**LOC100282076 – Lichenase-2 in Zea mays [B6T391]**

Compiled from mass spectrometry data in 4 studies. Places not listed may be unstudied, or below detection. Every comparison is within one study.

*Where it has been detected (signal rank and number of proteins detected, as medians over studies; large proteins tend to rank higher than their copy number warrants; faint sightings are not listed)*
- root  rank 670 of 2200 (3 studies, 140 to 3000)
- leaf  rank 710 of 1200 (1 study)

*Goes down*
- low nitrogen (10% N) vs high nitrogen (100% N) [leaves of popcorn inbred line L80 (low nitrogen use efficiency) at V6 stage]: 2.3x (n=3)
- Herbaspirillum seropedicae HRC54 inoculation vs uninoculated [roots of maize seedlings (var. Dekalb 7815) grown in CaCl2 solution]: 2.5x (n=3)